## GLYMA_16G098100 prolyl aminopeptidase in Glycine max

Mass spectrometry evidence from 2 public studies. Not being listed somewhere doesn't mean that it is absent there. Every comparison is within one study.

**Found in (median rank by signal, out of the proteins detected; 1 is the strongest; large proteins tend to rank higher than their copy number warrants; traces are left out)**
miso (microbial community with Glycine max) | rank 570 of 1200 (1 study)
tofu | rank 670 of 1300 (1 study)
leaf | rank 4600 of 7200 (1 study)